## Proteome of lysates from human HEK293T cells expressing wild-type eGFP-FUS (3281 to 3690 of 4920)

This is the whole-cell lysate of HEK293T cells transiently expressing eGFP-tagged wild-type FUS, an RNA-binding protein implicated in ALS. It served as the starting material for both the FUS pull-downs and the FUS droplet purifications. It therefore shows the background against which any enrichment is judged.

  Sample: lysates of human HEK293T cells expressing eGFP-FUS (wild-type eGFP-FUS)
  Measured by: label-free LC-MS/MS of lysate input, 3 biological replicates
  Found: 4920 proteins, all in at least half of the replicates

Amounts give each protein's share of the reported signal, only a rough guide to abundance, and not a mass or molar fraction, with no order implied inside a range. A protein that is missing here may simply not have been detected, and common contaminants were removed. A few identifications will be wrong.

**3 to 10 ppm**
Gene	Accession
ABI1	Q8IZP0
ACAP2	Q15057
ACP2	P11117
ACSF3	Q4G176
ADAT3	Q96EY9
AGA	P20933
AGFG1	P52594
AGPAT1	Q99943
AKT2	P31751
ALDH1L1	O75891
ALG9	Q9H6U8
ALS2	Q96Q42
ANAPC5	Q9UJX4
ANAPC7	Q9UJX3
APP	P05067
ARHGEF11	O15085
ARHGEF40	Q8TER5
ARHGEF7	Q14155
ARIH1	Q9Y4X5
ARL6	Q9H0F7
ARL8A	Q96BM9
ARMH3	Q5T2E6
ASS1	P00966
ATL2	Q8NHH9
ATP5MJ	P56378
ATP5PF	P18859
B3GLCT	Q6Y288
BACC1	Q8IXM2
BCAR1	P56945
BCKDHA	P12694
BLM	P54132
BLTP2	Q14667
BNIP1	Q12981
BPGM	P07738
BUD23	O43709
BUD31	P41223
C1orf50	Q9BV19
C1orf52	Q8N6N3
C2CD5	Q86YS7
C5orf22	Q49AR2
C8orf82	Q6P1X6
CALCOCO2	Q13137
CAMK2D	Q13557
CARNMT1	Q8N4J0
CASK	O14936
CASKIN2	Q8WXE0
CCDC117	Q8IWD4
CCDC134	Q9H6E4
CCDC50	Q8IVM0
CCDC93	Q567U6
CCDC97	Q96F63
CD2BP2	O95400
CD63	P08962
CD9	P21926
CDC27	P30260
CEP170B	Q9Y4F5
CFAP74	Q9C0B2
CHAF1B	Q13112
CHCHD1	Q96BP2
CHCHD10	Q8WYQ3
CHCHD3	Q9NX63
CHCHD5	Q9BSY4
CHD3	Q12873
CHD7	Q9P2D1
CHMP7	Q8WUX9
CIRBP	Q14011
CISD1	Q9NZ45
CLTCL1	P53675
CNOT10	Q9H9A5
COL4A2	P08572
COMMD5	Q9GZQ3
COMMD6	Q7Z4G1
COQ5	Q5HYK3
COX11	Q9Y6N1
COX7A2	P14406
CPSF7	Q8N684
CRTAP	O75718
CRYGD	P07320
CSNK1E/CSNK1D	P49674
CSTF1	Q05048
CUL4A	Q13619
CYB5R1	Q9UHQ9
DCAF16	Q9NXF7
DCP1B	Q8IZD4
DDAH2	O95865
DDX11	Q96FC9
DDX28	Q9NUL7
DDX41	Q9UJV9
DDX59	Q5T1V6
DEGS1	O15121
DERA	Q9Y315
DESI1	Q6ICB0
DESI2	Q9BSY9
DFFB	O76075
DNAJB12	Q9NXW2
DNAJB4	Q9UDY4
DNAJB6	O75190
DNAJC19	Q96DA6
DNM1	Q05193
DOCK6	Q96HP0
DPM3	Q9P2X0
DPYSL3	Q14195
DUS1L	Q6P1R4
DUSP12	Q9UNI6
DYNC2LI1	Q8TCX1
EAPP	Q56P03
ECT2	Q9H8V3
EEFSEC	P57772
EGLN1	Q9GZT9
EHBP1	Q8NDI1
EIF4E2	O60573
ELMO2	Q96JJ3
ELMOD2	Q8IZ81
ELOVL4	Q9GZR5
ELP3	Q9H9T3
EMC4	Q5J8M3
ERH	P84090
ERI3	O43414
ERLIN1	O75477
EXOC6	Q8TAG9
EXOC6B	Q9Y2D4
EXOSC1	Q9Y3B2
EXOSC3	Q9NQT5
EYA3	Q99504
F8A1	P23610
FAM118B	Q9BPY3
FAR1	Q8WVX9
FBRS	Q9HAH7
FCHO2	Q0JRZ9
FHIP2A	Q5W0V3
FIP1L1	Q6UN15
FKBP14	Q9NWM8
FNTB	P49356
FTSJ1	Q9UET6
FUOM	A2VDF0
GABARAPL1/GABARAP	Q9H0R8
GALE	Q14376
GCC1	Q96CN9
GDPGP1	Q6ZNW5
GGT7	Q9UJ14
GHDC	Q8N2G8
GMNN	O75496
GNA11	P29992
GNAI2	P04899
GNB1L	Q9BYB4
GOLM1	Q8NBJ4
GPATCH4	Q5T3I0
GPRIN1	Q7Z2K8
GPX8	Q8TED1
GSTCD	Q8NEC7
GTF2E2	P29084
H1-10	Q92522
HAUS1	Q96CS2
HAUS3	Q68CZ6
HAUS7	Q99871
HMGCL	P35914
HSBP1	O75506
HSF1	Q00613
HSP90AA4P	Q58FG1
HTRA2	O43464
IFT172	Q9UG01
IRF2BPL	Q9H1B7
ITCH	Q96J02
ITPK1	Q13572
ITPR2	Q14571
JMJD1C	Q15652
KATNB1	Q9BVA0
KCTD15	Q96SI1
KGD4	P82909
KHDC4	Q7Z7F0
KIF23	Q02241
KIF3A	Q9Y496
KRI1	Q8N9T8
KRT18	P05783
LAMB2	P55268
LIMD1	Q9UGP4
LIMS1	P48059
LIN28B	Q6ZN17
LMNA	P02545
LPCAT2	Q7L5N7
LSM5	Q9Y4Y9
MAIP1	Q8WWC4
MAP2K7	O14733
MAP3K7	O43318
MAPKAPK2	P49137
MARK2	Q7KZI7
MEAK7	Q6P9B6
MED15	Q96RN5
MED29	Q9NX70
MFSD10	Q14728
MGST1	P10620
MLEC	Q14165
MLF2	Q15773
MLLT11	Q13015
MNAT1	P51948
MORC3	Q14149
MPHOSPH10	O00566
MRC2	Q9UBG0
MRFAP1	Q9Y605
MRPL10	Q7Z7H8
MRPL16	Q9NX20
MRPL20	Q9BYC9
MRPL24	Q96A35
MRPL27	Q9P0M9
MRPL41	Q8IXM3
MRPL47	Q9HD33
MRPL48	Q96GC5
MRPL49	Q13405
MRPL52	Q86TS9
MRPL54	Q6P161
MRPL55	Q7Z7F7
MRPL58	Q14197
MRPL9	Q9BYD2
MRPS15	P82914
MRPS26	Q9BYN8
MRPS33	Q9Y291
MRTFB	Q9ULH7
MSH3	P20585
MSI2	Q96DH6
MT-ND5	P03915
MT1X/MT1G/MT2A/…	P80297
MTARC1	Q5VT66
MTMR3	Q13615
MTMR6	Q9Y217
MTRR	Q9UBK8
MXRA7	P84157
MYLK	Q15746
NAA35	Q5VZE5
NAF1	Q96HR8
NDUFA13	Q9P0J0
NDUFA2	O43678
NDUFA3	O95167
NDUFB11	Q9NX14
NDUFB4	O95168
NDUFB9	Q9Y6M9
NECAP1	Q8NC96
NFKB1	P19838
NFKBIB	Q15653
NOPCHAP1	Q8N5I9
NOTCH2	Q04721
NPTN	Q9Y639
NRDE2	Q9H7Z3
NT5C3A	Q9H0P0
NUDT12	Q9BQG2
NUF2	Q9BZD4
ORC3	Q9UBD5
ORMDL3	Q8N138
OSBPL2	Q9H1P3
OSBPL6	Q9BZF3
OTUD5	Q96G74
OTULIN	Q96BN8
P3H3	Q8IVL6
PALS2	Q9NZW5
PARN	O95453
PASK	Q96RG2
PAWR	Q96IZ0
PCCA	P05165
PCCB	P05166
PDE6D	O43924
PDK3	Q15120
PDZD11	Q5EBL8
PEX11B	O96011
PEX5	P50542
PHACTR4	Q8IZ21
PIGK	Q92643
PIGU	Q9H490
PLBD2	Q8NHP8
PLRG1	O43660
PLXNB2	O15031
POLR1B	Q9H9Y6
POLR1D	P0DPB6
POLR2I	P36954
PPFIA3	O75145
PPP2CB	P62714
PPP6R2	O75170
PRC1	O43663
PREB	Q9HCU5
PRP4K	Q13523
PRUNE1	Q86TP1
PSME3IP1	Q9GZU8
PSPC1	Q8WXF1
PTDSS2	Q9BVG9
PTMS	P20962
PVR	P15151
PXMP2	Q9NR77
QSER1	Q2KHR3
RAB13	P51153
RAB39A	Q14964
RABEPK	Q7Z6M1
RABIF	P47224
RAD21	O60216
RAD51C	O43502
RANGRF	Q9HD47
RAP2C	Q9Y3L5
RASAL2	Q9UJF2
RBM14	Q96PK6
RBM15	Q96T37
RBM27	Q9P2N5
RDH13	Q8NBN7
REEP6	Q96HR9
REPIN1	Q9BWE0
RGS10	O43665
RHOT2	Q8IXI1
RILPL1	Q5EBL4
RIOK2	Q9BVS4
RIOX2	Q8IUF8
RIPK1	Q13546
RNF14	Q9UBS8
RNF181	Q9P0P0
RPP40	O75818
RTF2	Q9BY42
RTL8C/RTL8B	A6ZKI3
RTTN	Q86VV8
RUFY3	Q7L099
RWDD4	Q6NW29
SAMD4B	Q5PRF9
SART1	O43290
SCRN2	Q96FV2
SEC61G	P60059
SEPHS2	Q99611
SIPA1L1	O43166
SLC25A10	Q9UBX3
SLC25A17	O43808
SLC25A22	Q9H936
SLC29A1	Q99808
SLC30A7	Q8NEW0
SLC33A1	O00400
SMAD5/SMAD1	Q99717
SMPD4	Q9NXE4
SNF8	Q96H20
SNX18	Q96RF0
SNX4	O95219
SPAG17	Q6Q759
SQLE	Q14534
SQSTM1	Q13501
SRA1	Q9HD15
SRGAP1	Q7Z6B7
SRPK2	P78362
SRR	Q9GZT4
SSRP1	Q08945
STARD7	Q9NQZ5
STARD9	Q9P2P6
STAT5B	P51692
STBD1	O95210
STK24	Q9Y6E0
STK38	Q15208
STK39	Q9UEW8
STX18	Q9P2W9
STX4	Q12846
SUGP2	Q8IX01
SULT1A2/SULT1A1/SULT1A4/…	P50226
SUSD5	O60279
TANGO6	Q9C0B7
TAOK1	Q7L7X3
TARS3	A2RTX5
TBC1D23	Q9NUY8
TBL1XR1	Q9BZK7
TBPL1	P62380
TCEAL8	Q8IYN2
TDP2	O95551
TFAM	Q00059
TFB2M	Q9H5Q4
TGOLN2	O43493
THEM4	Q5T1C6
THEM6	Q8WUY1
THOC5	Q13769
THRAP3	Q9Y2W1
TLE1	Q04724
TM9SF1	O15321
TMED1	Q13445
TMEM164	Q5U3C3
TMEM167A	Q8TBQ9
TMSB10	P63313
TMX4	Q9H1E5
TNIK	Q9UKE5
TOPBP1	Q92547
TOR1A	O14656
TRAF2	Q12933
TRAPPC11	Q7Z392
TRIM24	O15164
TRMT61A	Q96FX7
TRNT1	Q96Q11
TTC5	Q8N0Z6
TUBGCP6	Q96RT7
UBAC2	Q8NBM4
UBE2E1	P51965
UBE2E3	Q969T4
UBE2H	P62256
UBE2R2	Q712K3
UGGT2	Q9NYU1
UNG	P13051
UQCC1	Q9NVA1
UQCRQ	O14949
URGCP	Q8TCY9
USP32	Q8NFA0
VAMP2	P63027
VAV2	P52735
VMP1	Q96GC9
VPS16	Q9H269
VPS33B	Q9H267
VPS36	Q86VN1
WDFY1	Q8IWB7
WDR4	P57081
XIAP	P98170
XRCC4	Q13426
YIPF3	Q9GZM5
ZBTB21	Q9ULJ3
ZFAND1	Q8TCF1
ZNF598	Q86UK7
ZNF622	Q969S3